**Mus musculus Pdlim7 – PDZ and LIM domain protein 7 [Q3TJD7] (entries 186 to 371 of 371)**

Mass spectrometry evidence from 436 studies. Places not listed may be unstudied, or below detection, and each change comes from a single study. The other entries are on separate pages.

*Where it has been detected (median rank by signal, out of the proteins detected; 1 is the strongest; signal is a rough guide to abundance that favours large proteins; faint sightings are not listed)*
peritoneal macrophages: rank 3800 of 6800 (1 study)
kidney tubules: rank 3700 of 6600 (1 study)
colon epithelial cells: rank 3800 of 6800 (3 studies, 1100 to 4600)
liver: rank 4000 of 7100 (21 studies, middle half 2900 to 4400)
microglia: rank 4300 of 8300 (2 studies, 4200 to 4400)
pluripotent stem cells: rank 4000 of 7000 (1 study)
CD8+ T cells: rank 4200 of 7700 (5 studies, 2400 to 5100)
B cells: rank 4000 of 7000 (2 studies, 3700 to 4400)
pancreas: rank 4200 of 7400 (2 studies, 4100 to 4400)
blood progenitor cells: rank 4500 of 8300 (1 study)
cortical neurons: rank 4100 of 6900 (1 study)
pancreatic epithelial cells: rank 3700 of 5400 (1 study)
IMG microglial cells: rank 4500 of 7800 (2 studies, 4000 to 5000)
lymph node T cells: rank 4300 of 7000 (1 study)
dorsal root ganglion: rank 4600 of 7900 (3 studies, 2000 to 5900)
γδT17 cells: rank 4100 of 6100 (1 study)
cytotoxic T cells: rank 4300 of 6600 (1 study)
Th2 cells: rank 4600 of 7200 (1 study)
hippocampus: rank 4400 of 6500 (3 studies, 3700 to 5400)
cerebral cortex: rank 4800 of 7500 (2 studies, 3700 to 6000)
brain: rank 5000 of 7600 (6 studies, 600 to 6700)
retina: rank 5200 of 7700 (1 study)
T cells: rank 5200 of 7400 (1 study)
striatum: rank 5900 of 8800 (1 study)

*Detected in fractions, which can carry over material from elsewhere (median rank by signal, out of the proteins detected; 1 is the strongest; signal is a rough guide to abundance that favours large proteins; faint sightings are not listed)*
skeletal muscle, insoluble fraction: rank 36 of 1800 (1 study)
skeletal muscle, soluble fraction: rank 87 of 3100 (1 study)
skeletal muscle, myofibrillar fraction: rank 62 of 1100 (1 study)
iKras PDAC cells, OOPS organic phase: rank 270 of 2600 (1 study)
urinary bladder, integral membranes: rank 220 of 1800 (1 study)
triceps brachii muscle, myofibrillar fraction: rank 130 of 460 (1 study)
prostate dorsolateral lobe, extracellular matrix: rank 240 of 1200 (1 study)
GT1-7 cells, mitochondria: rank 420 of 3400 (1 study)
fibroblasts, culture medium: rank 320 of 1900 (2 studies, 260 to 380)
epiblast stem cells, chromatin: rank 480 of 4000 (1 study)
iKras PDAC cells, RNA-bound proteins (OOPS interface): rank 420 of 2200 (1 study)
embryonic fibroblasts, membranes: rank 570 of 3700 (1 study)
E0771 LM2 cells, plasma membrane: rank 560 of 3300 (1 study)
brain microvessels, microvascular fragments: rank 970 of 9100 (1 study)
C2C12 cells, cytoplasm: rank 870 of 6900 (1 study)
embryonic stem cells, nuclear extract: rank 620 of 2700 (1 study)
small intestinal epithelial cells, membranes: rank 1100 of 6400 (1 study)
mesothelial cells, cytosol: rank 920 of 4200 (1 study)
astrocytes, culture medium: rank 830 of 3400 (1 study)
GT1-7 cells, light organelle pellet: rank 850 of 3500 (1 study)
C2C12 cells, nucleus: rank 1200 of 5800 (1 study)
liver, extracellular matrix: rank 820 of 2800 (1 study)
mesothelial cells, membranes: rank 1300 of 6000 (1 study)
bone marrow neutrophils, neutrophil extracellular traps: rank 1200 of 4600 (1 study)
small intestinal epithelial cells, cytosol: rank 1300 of 4900 (1 study)
embryonic stem cells, nucleus: rank 1800 of 6700 (1 study)

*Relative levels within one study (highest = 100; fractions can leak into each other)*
mesangial cells 100, glomerular endothelial cells 14, podocytes 2
intestinal smooth muscle 100, intestinal villus 7, intestinal crypt (Paneth cell-enriched) 4
cultured microglia 100, BV-2 cells 15, microglia 12
kidney 100, brain 43, liver 41
skeletal muscle 100, stomach 92, large intestine 81, small intestine 20, down to brain 2
sciatic nerve 100, paw skin 66, dorsal root ganglion 16
fractions of neural stem cells: nucleus 100, whole 63, cytosol 30
fractions of 4T1 cells: blebbisomes 100, large extracellular vesicles 98, small extracellular vesicles 62, 2800 g pellet 42, down to motile vesicles 41

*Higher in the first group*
Compound 27 Elovl1 inhibitor (5 days) vs vehicle [cytoplasmic fraction of bone marrow cells from INR leukemic mice co-cultured with bone marrow endothelial cells]: 2.2-fold (n=3)
Dot1l knockout vs wild type [mouse CD8 T cells activated and expanded in culture for 8 days]: 1.5-fold (n=4)
C. rodentium-attached vs non-attached cells, wild-type infection at 6 dpi [EpCAM+ colonic epithelial cells sorted from distal colon of C57BL/6 mice]: 1.5-fold (n=3)
C. rodentium-attached vs non-attached cells, CRM12 infection at 6 dpi [EpCAM+ colonic epithelial cells sorted from distal colon of C57BL/6 mice]: 1.3-fold (n=3)
24 h of epiblast-like cell induction vs untreated [mouse embryonic stem cells (E14TG2a) differentiated towards epiblast-like cells]: 3.3-fold (n=4)
48 h of epiblast-like cell induction vs untreated [mouse embryonic stem cells (E14TG2a) differentiated towards epiblast-like cells]: 8.7-fold (n=4)
72 h of epiblast-like cell induction vs untreated [mouse embryonic stem cells (E14TG2a) differentiated towards epiblast-like cells]: 12-fold (n=4)
serum/LIF steady state vs 2iL ground state [mouse E14Tg2a embryonic stem cells]: 10-fold (n=3)
epiblast-like stem cells (72 h) vs 2iL ground state [mouse E14Tg2a embryonic stem cells]: 6.5-fold (n=3)
2iL to serum/LIF for 1 day vs 2iL [mouse E14Tg2a embryonic stem cells]: 3.6-fold (n=3)
2iL to serum/LIF for 3 days vs 2iL [mouse E14Tg2a embryonic stem cells]: 5.3-fold (n=3)
2iL to serum/LIF for 7 days vs 2iL [mouse E14Tg2a embryonic stem cells]: 5.8-fold (n=3)
epiblast-like cells (48 h differentiation) vs naive embryonic stem cells, both wild type [epiblast-like cells differentiated for 48 h from mouse J1 embryonic stem cells vs naive mouse J1 embryonic stem cells cultured in 2i/LIF]: 4.4-fold (n=3)
6-AN/Cys@ZIF-8 (24 h) vs untreated [mouse Hepa1-6 hepatoma cells]: 1.6-fold (n=4)
CCDC134 knockout vs control sgRen [Hoxb8-immortalized myeloid progenitors from C57BL/6 mice differentiated into macrophages in culture]: 1.6-fold (n=4)
day 4 neutrophils vs day 0 progenitors, control cells [neutrophils differentiated from mouse Hoxb8 cells for 4 days vs mouse Hoxb8 cell-derived progenitors, before differentiation]: 2.2-fold (n=3)
LPS (24 h) vs untreated, in wild type cells [immortalized adult-derived mouse microglial (IMG) cells]: 1.5-fold (n=3)
LPS (24 h) vs untreated, in Kdm5b knockout cells [immortalized adult-derived mouse microglial (IMG) cells]: 1.6-fold (n=3)
unilateral ureteral obstruction vs sham operation [kidney of adult mice]: 8-fold (n=5)
liver-specific Uox knockout vs control [kidney of mice with hepatocyte-specific Uox deletion and control mice]: 1.5-fold (n=6)
Slc33a1 knockout with empty vector vs Slc33a1 cDNA add-back [Slc33a1 knockout KPK mouse lung cancer cells]: 1.7-fold (n=3)
CDAHFD vs regular chow [liver of mice]: 1.8-fold (n=6)
MC38 liver metastases vs intact liver [decellularized and ECM-enriched liver of C57BL/6 mice]: 9.4-fold (n=4)
CCl4 vs olive oil control [liver of male C57BL/6 mice]: 2.1-fold (n=3)
hepatocyte Tsc1 knockout with RagA GTP vs wild type [livers of adult female mice after 24 h fasting]: 1.4-fold (n=4)
liver-specific Lonp1 knockout vs wild type [liver of mice]: 2-fold (n=3)
hepatocyte-specific Atg7 knockout vs control [cytoplasmic fraction of livers from 3-month-old C57BL/6 mice]: 4.3-fold
bleomycin vs saline, in Vcan heterozygous mice [lung tissue of mice]: 2.1-fold (n=3)
32 °C vs 37 °C, both in 350 mOsm/l medium [quiescent primary lung fibroblasts from mice, grown to confluence in culture]: 1.4-fold (n=2)
lorlatinib vs DMSO [mouse lung tumor-derived cells expressing Eml4-Alk variant 1]: 3.3-fold (n=4)
lorlatinib vs DMSO [mouse lung tumor-derived cells expressing Eml4-Alk variant 3]: 2.7-fold (n=4)
IgE and IL-33 vs untreated [cultured primary mouse mast cells]: 1.8-fold (n=4)
low arginine vs normal arginine medium, both with DMSO [mouse MBEC4 brain microvascular endothelial cells]: 1.6-fold (n=3)
low arginine vs normal arginine medium, both with GCN2iB [mouse MBEC4 brain microvascular endothelial cells]: 1.5-fold (n=3)
RNF185 shRNA knockdown vs empty pLKO vector control [mouse prostate cancer MPC3 cells]: 1.7-fold (n=3)
cycloheximide vs control [mouse NIH/3T3 fibroblasts]: 3.4-fold (n=4)
postnatal day 5 vs day 2 [oocytes isolated from mouse ovaries]: 3.6-fold (n=6)
postnatal day 10 vs day 5 [oocytes isolated from mouse ovaries]: 1.6-fold (n=6)
cerulein-induced acute pancreatitis vs sham [pancreas of mice]: 1.8-fold (n=6)
beta-cell Vps41 knockout vs floxed control [pancreatic islets of female mice]: 3-fold (n=3)
24 h 2D culture of primary hepatocytes vs whole liver [primary hepatocytes isolated from liver of adult male C57BL/6NTac mice and 2D-cultured vs liver of adult male C57BL/6NTac mice]: quantified only in Cultured 24 h (n=8)
ERK inhibitor (24 h) vs DMSO [primary myoblasts isolated from mouse gastrocnemius muscle and expanded in culture]: 2.1-fold (n=3)
IFN-γ and LPS (24 h) vs untreated [mouse RAW264.7 macrophage cell line]: 5.9-fold (n=3, technical repeats)
Pkp2 conditional knockout vs control [right ventricle of mice]: 1.4-fold (n=5)
chronic hypoxia vs standard chow diet (normoxia) [right ventricle of adult mice]: 1.8-fold (n=4)
Tekt5 knockout vs wild type [epididymal spermatozoa of adult C57BL/6J mice]: 9.5-fold (n=3)
NHWD870 (4 mg/kg, 3 weeks) vs untreated [testis of six-week-old male C57 mice]: 1.5-fold (n=3)

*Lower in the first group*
trametinib plus nintedanib (3 days) vs untreated [secreted proteins in concentrated culture supernatant of mouse 9091 pancreatic cancer cells]: 1.7-fold (n=3)
trametinib plus nintedanib (7 days) vs untreated [secreted proteins in concentrated culture supernatant of mouse 9091 pancreatic cancer cells]: 1.7-fold (n=3)
high-fat diet vs normal chow diet [aorta arch of adult male Ldlr-/- mice]: 1.6-fold (n=5)
angiotensin II infusion vs saline [aorta segments of adult male Apoe-/- mice]: 2.8-fold (n=48)
angiotensin II infusion vs saline [aorta segments of adult male Ldlr-/- mice]: 2-fold (n=48)
high-fat diet vs regular chow diet, 6 months [aorta of Ldlr-deficient mice]: 2.7-fold (n=4)
smooth muscle Srf knockout vs Cre-negative control [whole aorta of Srf-floxed mice treated with tamoxifen]: 1.5-fold (n=6)
activated vs naive [primary B cells from mouse lymph nodes]: 4.2-fold (n=3)
LPS and IL-4 (24 h) vs naive [CD19+ B cells sorted from lymph nodes of adult C57BL/6 mice]: 1.6-fold (n=3)
anti-IgM (40 h) vs naive [B cells purified from lymph nodes of adult C57BL/6 mice]: 1.6-fold (n=3)
anti-IgM + anti-CD40 (40 h) vs naive [B cells purified from lymph nodes of adult C57BL/6 mice]: 2.5-fold (n=3)
anti-IgM + anti-CD40 + IL-4 (40 h) vs naive [B cells purified from lymph nodes of adult C57BL/6 mice]: 2.3-fold (n=3)
anti-IgM + IL-4 (40 h) vs naive [B cells purified from lymph nodes of adult C57BL/6 mice]: 1.7-fold (n=3)
FOXO inhibitor vs none, both under mTOR inhibitor for 2 days [single pre-implantation mouse embryos]: 1.8-fold (n=5)
FOXO inhibitor vs none, both under mTOR inhibitor for 5 days [single pre-implantation mouse embryos]: 1.9-fold (n=4)
FOXO inhibitor vs none, both with L-carnitine under mTOR inhibitor for 5 days [single pre-implantation mouse embryos]: 1.5-fold (n=5)
CD3/CD28 stimulation for 48 h vs not stimulated, Foxk1 knockout [CD8+ T cells from wild-type mice]: 1.7-fold (n=4)
DSS colitis day 10 vs healthy [decellularized extracellular matrix of colon from mice]: 2-fold (n=5)
CYLD-deficient vs wild-type, day 4 of reprogramming [mouse embryonic fibroblasts and early iPSC colonies during reprogramming with Yamanaka factors]: 2.4-fold (n=3)
day 3 vs day 0 of reprogramming, wild-type [mouse embryonic fibroblasts and early iPSC colonies during reprogramming with Yamanaka factors]: 2.1-fold (n=3)
day 3 vs day 0 of reprogramming, CYLD-deficient [mouse embryonic fibroblasts and early iPSC colonies during reprogramming with Yamanaka factors]: 1.5-fold (n=3)
2i + LIF medium vs serum + LIF medium [46C mouse embryonic stem cells]: 1.7-fold (n=2)
mTOR inhibitor (48 h) vs untreated [mouse E14 embryonic stem cells]: 1.6-fold (n=3)
COX10 knockout vs wild type [gastrocnemius muscle of adult male mice]: 2.1-fold (n=3)
48 h vs 0 h [mouse embryonic stem cell-derived gastruloids]: 1.5-fold (n=3)
72 h vs 0 h [mouse embryonic stem cell-derived gastruloids]: 1.6-fold (n=3)
Alpk3 W1538X mutant (control AAV9) vs wild type [hearts of adult C57BL/6J mice]: 1.6-fold (n=5)
Kras G12D induction (doxycycline 24 h) vs uninduced [RNA-crosslinked protein interface fraction (OOPS) of mouse iKras pancreatic ductal adenocarcinoma cells]: 1.7-fold (n=6)
wild-type Citrobacter rodentium infection vs uninfected [intestinal epithelial cells isolated from the colon of mice]: 1.4-fold (n=2)
differentiated enterocyte-like state (Wnt inhibition with IWP-2) vs crypt-like state (Wnt stimulation with CHIR99021) [mini-gut organoids grown from mouse Lgr5+ intestinal stem cells in Matrigel]: 3.7-fold (n=3)
differentiated (Wnt inhibition, IWP-2) vs crypt-like (Wnt stimulation, CHIR99021) [mini-gut organoids grown in Matrigel from mouse Lgr5+ intestinal stem cells]: 3.6-fold (n=3)
4 weeks vs 1 week of age [kidney of C57BL/6J mice]: 2.3-fold (n=10)
NPLC0393 vs no NPLC0393, both with CCl4 [liver of male C57BL/6 mice]: 1.6-fold (n=3)
4 weeks vs 1 week of age [liver of C57BL/6J mice]: 1.9-fold (n=10)
advanced NASH (fibrotic) vs normal [liver of mice]: 3.4-fold (n=8)
lanifibranor (30 mg/kg, 21 days) vs vehicle [liver of female Lal-/- (lysosomal acid lipase-deficient) mice]: 1.8-fold (n=4)
osmotic stress (sucrose 450 mosm/L, 24 h) vs control medium, both mock transfected [mouse embryonic fibroblast (MEF) cells]: 1.5-fold (n=5)
osmotic stress (sucrose 450 mosm/L, 24 h) vs control medium, both Bpgm knockdown [mouse embryonic fibroblast (MEF) cells]: 1.9-fold (n=5)
4F mini-oocytes (day 21) vs in vivo fully grown oocytes [oocyte-like cells (mini-oocytes) induced in culture from mouse embryonic stem cells vs fully grown oocytes collected from ovaries of mice]: 3-fold (n=3)
old vs young mice, both on ad libitum diet [skeletal muscle of mice]: 1.6-fold (n=3)
hypergravity (3 g) vs normal gravity (1 g) [soleus muscle of adult male C57BL/6J mice]: 2.4-fold (n=5)
zygotene vs leptotene spermatocytes [sorted male germ cells from mouse testis]: 5.9-fold (n=3)
smooth muscle-specific LRP1 knockout vs wild type [superior mesenteric artery of 14-week-old mice]: 1.7-fold (n=4)

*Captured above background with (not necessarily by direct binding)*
wild-type bait pull-down vs control pull-down [affinity pull-downs from cultured mouse cells]: quantified only in wild-type bait (n=3)
TUBA4A pull-down vs GFP alone [affinity pull-downs from cultured mouse cells]: 2.2-fold (n=8)
anti-GR pull-down vs IgG pull-down, in wild-type cells [anti-GR ChIP pull-downs from mouse embryonic fibroblasts]: 130-fold (n=3)
ATG7(2) pull-down vs empty vector pull-down [anti-FLAG pull-downs from Atg7 knockout mouse embryonic fibroblasts]: 2.6-fold (n=3)
BirA*-PDLIM5 proximity labelling vs BirA* control [streptavidin pull-downs of biotinylated proteins from mouse im-PSC-C2 pancreatic fibroblasts]: quantified only in PDLIM5 bait (n=3)
BirA*-palladin proximity labelling vs BirA* control [streptavidin pull-downs of biotinylated proteins from mouse im-PSC-C2 pancreatic fibroblasts]: quantified only in Palladin bait (n=3)
BirA*-zyxin proximity labelling vs BirA* control [streptavidin pull-downs of biotinylated proteins from mouse im-PSC-C2 pancreatic fibroblasts]: quantified only in Zyxin bait (n=3)
3XFLAG-YAP pull-down vs 3XFLAG-Ruby pull-down [anti-FLAG pull-downs from conditionally immortalized mouse podocytes (hsMPs) expressing 3XFLAG-tagged protein]: quantified only in YAP bait (n=5)

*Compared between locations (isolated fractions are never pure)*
MoVes vs large EVs [extracellular vesicles from mouse 4T1 breast cancer cells]: 2.7-fold lower (n=3)
brain capillary fraction vs whole brain lysate [Mus musculus]: 6.5-fold higher (n=4)
isolated brain endothelial cells vs full brain tissue [Mus musculus]: 63-fold higher (n=4)
distal vs proximal colon epithelium [Mus musculus]: 1.6-fold higher (n=4)
crypt region (Paneth cell-enriched) vs smooth muscle [laser-capture microdissected regions of mouse small intestine]: 16-fold lower (n=3)
villi vs crypts, both pair-fed [Mus musculus]: 2.1-fold lower (n=7)
kidney vs brain [Mus musculus]: 2.3-fold higher (n=2)
kidney vs liver, ZT4 [Mus musculus nuclear extract]: 3.7-fold higher (n=3)
kidney vs liver, ZT7 [Mus musculus nuclear extract]: 2.8-fold higher (n=3)
lung vs liver, ZT7 [Mus musculus nuclear extract]: 4.8-fold higher (n=3)
lung vs liver, ZT10 [Mus musculus nuclear extract]: 8.6-fold higher (n=3)
mesangial cells vs endothelial cells [Mus musculus]: 7.1-fold higher (n=5)
nucleus vs whole cell input [mouse neural stem cells]: 1.6-fold higher (n=4)
nucleus vs cytosol [mouse neural stem cells]: 3.4-fold higher (n=4)
podocytes vs endothelial cells [Mus musculus]: 5.7-fold lower (n=5)
type IIb vs type I fibers [myosin-heavy-chain-immunolabeled, laser-microdissected skeletal muscle fibers from soleus and tibialis anterior of wild-type mice]: 9-fold higher (n=15)
type IIx vs type I fibers [myosin-heavy-chain-immunolabeled, laser-microdissected skeletal muscle fibers from soleus and tibialis anterior of wild-type mice]: 3.9-fold higher (n=13)
type IIx vs type IIb fibers [myosin-heavy-chain-immunolabeled, laser-microdissected skeletal muscle fibers from soleus and tibialis anterior of wild-type mice]: 2-fold lower (n=13)
epithelial cell-enriched fraction vs whole jejunum tissue [Mus musculus]: 6-fold lower (n=9)

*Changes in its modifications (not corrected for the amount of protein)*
S111 phosphorylation (Q3TJD7): HBSS starvation (1 h) vs fed DMEM, in ULK1-re-expressing cells [ULK1/ULK2 double knockout mouse embryonic fibroblasts]: 2.3-fold higher (n=5)
S209 phosphorylation (Q3TJD7): 4OHT induction of cRAF-ErT2 (2 h) vs non-induced, both with DMSO [Erk1-knockout, Erk2-null mouse embryonic stem cells expressing analogue-sensitive Erk2 Q103A and inducible cRAF-ErT2]: 1.7-fold higher (n=3)
S209 phosphorylation (Q3TJD7): 1-NM-PP1 vs DMSO pretreatment, both with 4OHT induction [Erk1-knockout, Erk2-null mouse embryonic stem cells expressing analogue-sensitive Erk2 Q103A and inducible cRAF-ErT2]: 1.5-fold lower (n=3)
S217 phosphorylation (Q3TJD7): HBSS starvation (1 h) vs fed DMEM, in ULK1-re-expressing cells [ULK1/ULK2 double knockout mouse embryonic fibroblasts]: 1.9-fold higher (n=5)
S217 phosphorylation (Q3TJD7): p38a deletion (4-hydroxytamoxifen) vs ethanol vehicle [mouse mammary tumour cells with a conditional p38a (Mapk14) allele, SILAC-labelled cultures, phosphopeptide-enriched]: 2.2-fold higher (n=7)
T214 and/or T215 phosphorylation (Q3TJD7): 450 mOsm/l medium vs 350 mOsm/l control, both at 37 °C [quiescent primary lung fibroblasts from mice, grown to confluence in culture]: 1.5-fold lower (n=2)
T214 and/or T215 phosphorylation (Q3TJD7): 32 °C vs 37 °C, both in 350 mOsm/l medium [quiescent primary lung fibroblasts from mice, grown to confluence in culture]: 1.5-fold higher (n=2)
T215 phosphorylation (Q3TJD7): Fgfr2 lacking exon 18 overexpression vs GFP [mouse NMuMG mammary epithelial cells stably expressing the indicated construct]: 2.6-fold higher (n=4)
T96 phosphorylation (Q3TJD7): HBSS starvation (1 h) vs fed DMEM, in ULK1-re-expressing cells [ULK1/ULK2 double knockout mouse embryonic fibroblasts]: 1.6-fold higher (n=5)
T96 phosphorylation (Q3TJD7): 32 °C vs 37 °C, both in 350 mOsm/l medium [quiescent primary lung fibroblasts from mice, grown to confluence in culture]: 1.6-fold higher (n=2)
Y234 phosphotyrosine (Q3TJD7): Fgfr2 lacking exon 18 vs full-length Fgfr2 [mouse NMuMG mammary epithelial cells stably expressing the indicated construct]: 4-fold higher (n=3)